HIPL2 (HIPL2 protein) in Arabidopsis thaliana

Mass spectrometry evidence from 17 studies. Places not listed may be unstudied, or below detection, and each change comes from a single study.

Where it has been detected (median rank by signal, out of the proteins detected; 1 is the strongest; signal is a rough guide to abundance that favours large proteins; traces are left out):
- whole plant: #2400 of 7500 (2 studies, 2300 to 2400)
- root: #2000 of 4800 (5 studies, 1700 to 4300)
- leaf epidermis: #2000 of 3700 (1 study)
- shoot: #2700 of 5200 (2 studies, 1600 to 3900)
- seed: #3400 of 7800 (1 study)
- leaf epidermis (Arabidopsis thaliana with Fusarium graminearum): #2400 of 3600 (1 study)
- seedling: #3300 of 6500 (2 studies, 3000 to 3600)

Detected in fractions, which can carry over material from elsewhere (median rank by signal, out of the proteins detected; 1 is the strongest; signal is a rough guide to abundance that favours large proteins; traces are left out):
- root, plasma membrane: #290 of 4800 (1 study)
- cultured cells, clathrin-coated vesicles: #250 of 3400 (1 study)

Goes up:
- pNHP1 line vs wild type, in leaves of 28-day-old Arabidopsis thaliana plants: quantified only in pNHP1 (n=3)
- pNHP2 line vs wild type, in leaves of 28-day-old Arabidopsis thaliana plants: quantified only in pNHP2 (n=3)
- 72 h white light vs 0 h (etiolated), in whole seedlings of Arabidopsis thaliana Col-0 grown 3 days in the dark: 2.5-fold (n=3)
- 96 h white light vs 0 h (etiolated), in whole seedlings of Arabidopsis thaliana Col-0 grown 3 days in the dark: 2.5-fold (n=3)
- carbon starvation vs control with carbon, in Arabidopsis thaliana Col-0 plants: 3.5-fold (n=4)
- nitrogen starvation vs control with nitrogen, in atg5 knockout, in Arabidopsis thaliana plants: 52-fold (n=4)
- nitrogen starvation vs control with nitrogen, in atg7 knockout, in Arabidopsis thaliana plants: 3.9-fold (n=4)
- nitrogen starvation vs control with nitrogen, in atg8 nine-gene mutant, in Arabidopsis thaliana plants: 3.4-fold (n=4)